# MGAL_10B060766 Enolase in Mytilus galloprovincialis [A0A8B6C2P9]

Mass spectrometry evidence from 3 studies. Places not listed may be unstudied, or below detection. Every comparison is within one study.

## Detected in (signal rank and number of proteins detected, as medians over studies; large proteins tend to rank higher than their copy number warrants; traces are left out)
- gill | #100 of 3600 (1 study)
- hemocytes | #63 of 1100 (1 study)
- oocytes | #440 of 2700 (1 study)